**NELFA (Negative elongation factor A), Homo sapiens (entries 1 to 226 of 678)**

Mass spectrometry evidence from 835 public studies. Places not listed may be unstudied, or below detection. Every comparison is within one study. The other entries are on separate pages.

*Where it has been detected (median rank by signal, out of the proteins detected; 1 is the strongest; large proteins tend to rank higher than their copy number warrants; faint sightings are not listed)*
hepatocyte spheroids; #460 of 3700 (1 study)
Panc 10.05 cells; #860 of 5500 (1 study)
D283 Med cells; #1300 of 9600 (1 study)
K029A cells; #1200 of 6600 (1 study)
embryoid bodies; #1300 of 7200 (1 study)
tumor; #1300 of 6200 (1 study)
LGG275 astrocytoma cells; #1200 of 5300 (1 study)
JJN-3 cells; #1600 of 8400 (1 study)
Flp-In T-REx 293 cells; #1600 of 8300 (1 study)
B cells; #1200 of 4400 (2 studies, 1000 to 1400)
GSC456 glioblastoma stem cells; #1500 of 7000 (1 study)
hESC-derived organoids; #1500 of 7200 (1 study)
KBM-7 cells; #1600 of 7500 (1 study)
CD34+ hematopoietic stem/progenitor cells; #1600 of 7000 (1 study)
iPSC-derived cardiac cells; #1600 of 6800 (1 study)
NALM-6 cells; #1700 of 8100 (1 study)
Huh7 cells (Homo sapiens with SARS coronavirus); #1500 of 6500 (1 study)
SNU-C5 cells (Homo sapiens with Escherichia coli); #1900 of 9100 (1 study)
medulloblastoma tumor; #1800 of 8300 (1 study)
HFFF-TERT fibroblasts (Homo sapiens with human cytomegalovirus); #1500 of 5800 (1 study)
iPSC-derived neuronal cells; #1700 of 7600 (1 study)
H1299 cells; #1700 of 7300 (3 studies, 1700 to 4000)
1321N1 cells; #2100 of 11000 (1 study)
KM12 cells; #1600 of 6700 (1 study)
Ewing sarcoma xenograft tumors (Homo sapiens with Mus musculus); #1500 of 5600 (1 study)
SNU-C5 cells; #1800 of 8000 (1 study)
double-positive cells; #1500 of 5800 (1 study)
neural progenitor cells; #1800 of 7300 (3 studies, 1300 to 2500)
LS180 cells; #2100 of 11000 (1 study)
neurons; #1600 of 5800 (1 study)
spleen; #1200 of 3200 (1 study)
EOL-1 cells; #1600 of 5900 (1 study)
cancer cell lines; #1700 of 6900 (2 studies, 1700 to 1800)
NCI-H929 cells; #1900 of 8500 (1 study)
SK-N-BE(2) cells; #1700 of 6600 (2 studies, 1600 to 1800)
SNU-423 cells; #1700 of 6600 (1 study)
EBC-1 cells; #1500 of 5000 (2 studies, 960 to 2100)
H441 cells; #1900 of 7600 (3 studies, 1700 to 2500)
DKFZ-BT66 cells; #1600 of 5700 (1 study)
RKO cells; #1600 of 5600 (8 studies, middle half 1400 to 1900)
LM2 cells; #1900 of 7400 (1 study)
MFM223 and MDA-MB-231 cells; #1800 of 6900 (1 study)
naive T cells; #1600 of 5400 (1 study)
BeWo b30 cells; #1400 of 4000 (1 study)
Huh7 cells (Homo sapiens with MERS coronavirus); #1800 of 6900 (1 study)
MOLT-4 cells; #1600 of 5600 (2 studies, 1500 to 1800)
JeKo-1 cells; #1700 of 5500 (1 study)
DKFZ-BT40 cells; #1700 of 5600 (1 study)
HPAC cells; #1800 of 6100 (1 study)
Hep3B2.1-7 cells; #1800 of 6600 (1 study)
WaGa cells (Homo sapiens with Merkel cell polyomavirus); #1500 of 4200 (1 study)
naive pluripotent stem cells; #1500 of 4300 (1 study)
RCC4 cells; #1800 of 6300 (1 study)
mammary epithelial and breast cancer cell lines; #1500 of 4300 (1 study)
HL-60 cells; #1700 of 5500 (4 studies, 1500 to 1900)
LX-2 cells; #2000 of 7300 (2 studies, 1700 to 2200)
osteosarcoma cells; #2000 of 7100 (1 study)
medulloblastoma; #2000 of 7700 (2 studies, 1800 to 2300)
NT2 cells; #1800 of 6100 (2 studies, 1300 to 2300)
THP-1 cells (Homo sapiens with Semliki Forest virus); #1600 of 4900 (1 study)
CD4+ T cells; #2100 of 7700 (3 studies, 1400 to 4200)
urothelial cells (Homo sapiens with BK polyomavirus); #2000 of 7500 (1 study)
KG-1a cells; #1800 of 6000 (1 study)
HEL cells; #1800 of 5500 (1 study)
BT-20 cells; #1800 of 6000 (2 studies, 1600 to 2100)
OPM-2 cells; #2100 of 8100 (1 study)
MCF7 and T47D cells; #2000 of 7400 (1 study)
NCI-H1568 cells; #2000 of 7200 (1 study)
NB1 cells; #2200 of 8300 (2 studies, 1800 to 2600)
H460 cells; #1600 of 4800 (2 studies, 1400 to 1900)
SKM-1 cells; #1900 of 6000 (1 study)
HLE-B3 cells; #1600 of 4600 (1 study)
OCI-AML5 cells; #1800 of 5900 (1 study)
skin fibroblasts; #2000 of 6700 (2 studies, 1200 to 2800)
ARPE-19 cells; #2200 of 8300 (1 study)
ABC-1 cells; #1400 of 3300 (1 study)
lymphoma cell lines; #2300 of 9100 (1 study)
urothelial cells; #2100 of 7500 (1 study)
glioma stem cells; #2100 of 7000 (3 studies, 1700 to 3100)
ML-2 cells; #1900 of 5800 (1 study)
NCM460 cells; #910 of 1300 (1 study)
melanoma; #2100 of 7300 (3 studies, 1600 to 4300)
CD4+CCR6+ T cells; #1800 of 5000 (1 study)
RD cells (Homo sapiens with Enterovirus A71); #1300 of 2600 (1 study)
colon cancer cells; #2000 of 6100 (1 study)
giant cell tumor of bone cells; #2100 of 7000 (1 study)
LNCaP AI cells; #2100 of 6700 (1 study)
Jurkat cells; #2000 of 6300 (16 studies, middle half 1500 to 2200)
PLB-985 cells; #1900 of 5900 (1 study)
SW480 and SW620 cells; #1500 of 3700 (1 study)
T-ALL cells; #2200 of 7500 (1 study)
SUIT-2.028 cells; #1100 of 1700 (1 study)
UT-7 cells; #1900 of 5900 (1 study)
B-ALL cells; #1100 of 1800 (1 study)
LP-1 cells; #2300 of 8100 (1 study)
MM6 cells; #2000 of 5900 (1 study)
stem cell-derived islets; #1800 of 4700 (1 study)
SW1990 cells; #2100 of 7000 (1 study)
HaCaT cells (Homo sapiens with Human alphaherpesvirus 1); #2000 of 5800 (1 study)
HK-2 cells (Homo sapiens with Severe acute respiratory syndrome coronavirus 2); #1700 of 4300 (1 study)
NB4 cells; #1800 of 4900 (2 studies, 1500 to 2100)
induced pluripotent stem cells; #2300 of 7700 (15 studies, middle half 1600 to 2800)
K562 cells; #2000 of 6000 (22 studies, middle half 1900 to 2700)
skin tumor; #2100 of 6500 (1 study)
Merkel cell carcinoma xenograft tumor (Homo sapiens with Mus musculus); #2700 of 11000 (1 study)
SK-N-BE(2) cells (Homo sapiens with Human alphaherpesvirus 3); #2000 of 5600 (1 study)
Mono-Mac-6 cells; #2000 of 6000 (1 study)
QBI-293 cells; #2200 of 7000 (1 study)
OVCAR-3 cells; #2300 of 7300 (3 studies, 1400 to 2400)
cultured cancer cells; #2400 of 8300 (1 study)
MKL-1 cells (Homo sapiens with Merkel cell polyomavirus); #1700 of 3900 (1 study)
RC-K8 cells; #2400 of 7800 (1 study)
MD55A3 cells; #2300 of 7700 (1 study)
HCCLM3 cells; #2000 of 5800 (1 study)
HEL92.1.7 cells; #2000 of 5800 (1 study)
EGI-1 cells; #2000 of 5800 (1 study)
Ishikawa cells; #2000 of 5400 (2 studies, 1700 to 2200)
HCT-15 cells; #2100 of 5900 (2 studies, 1100 to 3000)
Flp-In 293 cells; #2400 of 7700 (1 study)
HCT116 cells; #2000 of 5600 (30 studies, middle half 1700 to 2300)
cervical squamous cell carcinoma cells; #2200 of 6300 (1 study)
memory T cells; #2000 of 5500 (1 study)
HD-MB03 cells; #1800 of 4300 (2 studies, 1100 to 2500)
testis; #2100 of 5700 (1 study)
HMC3 cells; #2500 of 8100 (2 studies, 2000 to 2900)
KG-1 cells; #2100 of 6000 (1 study)
RS4;11 cells; #2100 of 5800 (1 study)
Kasumi-1 cells; #1800 of 4500 (3 studies, 1500 to 2100)
neural stem cells; #2500 of 8400 (2 studies, 2100 to 2900)
iPS cells; #2300 of 7100 (2 studies, 1900 to 2800)
HPB-ALL cells; #1600 of 3200 (1 study)
naive B cells; #1600 of 3300 (2 studies, 1200 to 2000)
EA.hy926 cells; #2500 of 7900 (2 studies, 2300 to 2600)
HT-29 cells; #2400 of 7500 (5 studies, 1500 to 3300)
KYSE-270 cells; #2500 of 8300 (1 study)
A375 cells; #2200 of 6100 (11 studies, middle half 2000 to 2800)
SET-2 cells; #2200 of 5900 (1 study)
embryonic stem cells; #2400 of 7200 (5 studies, 1400 to 3500)
U1 cells (Homo sapiens with Human immunodeficiency virus 1); #2200 of 6400 (1 study)
ALL-SIL cells; #1600 of 3300 (1 study)
renal proximal tubular epithelial cells; #2400 of 7500 (1 study)
MEL202 R625G-DEG cells; #2500 of 7900 (1 study)
diffuse intrinsic pontine glioma cells; #1400 of 2600 (1 study)
chronic lymphocytic leukemia cells; #1700 of 3800 (3 studies, 1400 to 2100)
renal proximal tubular epithelial cells (Homo sapiens with BK polyomavirus); #2400 of 7500 (1 study)
SEM cells; #2500 of 8100 (1 study)
SD-1 cells; #2100 of 5700 (1 study)
PeTa cells; #1700 of 3700 (1 study)
PNT1A cells; #2100 of 5300 (1 study)
22Rv1 cells; #2000 of 5200 (7 studies, 1000 to 3200)
peripheral blood leukocytes; #1800 of 4100 (1 study)
U937 cells; #2200 of 5800 (5 studies, 1900 to 2300)
NCI-H292 cells; #2200 of 6000 (1 study)
OCI-AML2 cells; #2100 of 5200 (2 studies, 1900 to 2200)
LM3 cells; #2100 of 5300 (1 study)
melanoma tumor; #1500 of 2700 (1 study)
ME-1 cells; #2200 of 5800 (1 study)
MV4-11 cells; #2300 of 6300 (6 studies, 1500 to 2800)
iPSC-derived cardiomyocyte differentiation culture; #1900 of 4400 (1 study)
tonsil; #2000 of 5000 (1 study)
A1847 cells; #1900 of 4400 (1 study)
RT-112 cells; #1500 of 2600 (2 studies, 1400 to 1500)
U-87 MG cells; #2600 of 7900 (2 studies, 2400 to 2700)
HEK293T cells; #2200 of 5600 (40 studies, middle half 1800 to 2500)
trophectoderm-like cells; #2700 of 8600 (1 study)
telencephalic organoids; #2200 of 5900 (1 study)
ovarian clear cell carcinoma cells; #2300 of 6100 (1 study)
T47D cells; #2200 of 5600 (5 studies, 1400 to 3400)
VL-17A cells; #2300 of 6100 (1 study)
DAOY cells; #2200 of 5900 (2 studies, 2100 to 2400)
leukemic stem/progenitor cells; #2600 of 7800 (1 study)
H9 embryonic stem cells; #2000 of 4600 (1 study)
kidney organoids; #1800 of 3800 (2 studies, 1700 to 1900)
HT-1080 cells; #2700 of 8200 (3 studies, 1700 to 4100)
lentoid bodies; #2700 of 8700 (1 study)
HMy2.C1R cells; #2600 of 7700 (1 study)
THP-1 cells; #2200 of 5900 (13 studies, middle half 1900 to 2600)
MCF-7 cells; #2000 of 4800 (28 studies, middle half 1800 to 2300)
MOLM-13 cells; #2200 of 5800 (3 studies, 1600 to 2300)
bronchial epithelial cells; #2000 of 4600 (2 studies, 600 to 3400)
HEK293 cells; #2400 of 6400 (41 studies, middle half 1900 to 2700)
monocytes; #1800 of 3900 (1 study)
Capan-2 cells; #2100 of 4900 (1 study)
SH-SY5Y cells; #2600 of 7500 (12 studies, middle half 2200 to 2900)
iPSC-derived neurons; #2400 of 6800 (6 studies, 1800 to 4600)
HCC1937 cells; #1900 of 4100 (1 study)
A375R cells; #2200 of 5600 (1 study)
cultured breast cell line; #2500 of 6900 (1 study)
cortical organoids; #2200 of 5400 (2 studies, 2000 to 2500)
HAP1 cells; #2500 of 7100 (11 studies, middle half 2100 to 2700)
Caco-2 cells; #2200 of 5200 (5 studies, 1400 to 2500)
T24 cells; #2700 of 7700 (2 studies, 2100 to 3200)
MDA-MB-415 cells; #1900 of 4000 (1 study)
mobilized peripheral blood CD34+ cells; #2800 of 8300 (1 study)
Ramos cells; #2300 of 5500 (4 studies, 1400 to 3600)
THP-1 macrophages (Homo sapiens with Vaccinia virus); #2600 of 7200 (1 study)
CD8+ T cells; #1500 of 2400 (2 studies, 1400 to 1500)
PSN1 cells; #2900 of 8900 (1 study)
Calu-3 cells; #2600 of 7400 (2 studies, 2500 to 2700)
Huh7 cells; #2600 of 7500 (8 studies, middle half 1900 to 3200)
iPSC-derived dopaminergic neurons; #2900 of 8800 (1 study)
RD cells; #2700 of 7700 (2 studies, 2300 to 3100)
HaCaT cells; #2300 of 5800 (5 studies, 730 to 3000)
Huh-7 Lunet cells; #1600 of 2700 (1 study)
CCRF-CEM cells; #1800 of 3600 (1 study)
PL45 cells; #1500 of 2500 (1 study)
pancreatic cancer cell lines; #1800 of 3500 (1 study)
peripheral blood mononuclear cells; #2400 of 6100 (4 studies, 1900 to 4300)
UM-UC-3 cells; #2000 of 4100 (2 studies, 1700 to 2200)
VCaP cells; #2500 of 6300 (2 studies, 2100 to 2800)
ovarian tumor; #2700 of 7300 (3 studies, 2400 to 4000)
CD3+ T cells; #1700 of 3100 (1 study)
HFFF-TERT fibroblasts (Homo sapiens with Human betaherpesvirus 5); #2600 of 7000 (2 studies, 2500 to 2700)
Hs 578T cells; #2300 of 5500 (1 study)
HPAF-II cells; #2200 of 4900 (1 study)
Calu-3 cells (Homo sapiens with Severe acute respiratory syndrome coronavirus 2); #2700 of 7400 (3 studies, 2600 to 3000)
neural stem cell spheroids; #1600 of 2600 (1 study)
SIG-M5 cells; #2400 of 5800 (1 study)
MNT-1 cells; #2400 of 5800 (2 studies, 1600 to 3100)
regulatory T cells; #1700 of 3100 (1 study)
PC-3 cells; #2500 of 6400 (9 studies, middle half 1900 to 3100)
TEX cells; #2600 of 6800 (1 study)
tumor pericytes; #2300 of 5600 (1 study)
CHLA-266 cells; #1600 of 2700 (1 study)
conventional CD4+ T cells; #1700 of 3000 (1 study)
T-REx-293 cells; #2700 of 7100 (2 studies, 2500 to 2800)